cox6c – Cytochrome c oxidase subunit 6C, Xenopus tropicalis [Q5U402]

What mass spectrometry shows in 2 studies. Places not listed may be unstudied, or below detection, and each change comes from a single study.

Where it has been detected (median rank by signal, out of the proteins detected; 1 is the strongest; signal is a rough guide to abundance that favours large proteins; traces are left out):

embryo; no. 670 of 1900 (1 study)
toe tip with claw; no. 840 of 2100 (1 study)
toe tip; no. 1400 of 2300 (1 study)

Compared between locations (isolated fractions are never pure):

Xenopus tropicalis | clawed inner toe tips vs back skin | 7.9-fold higher (n=3)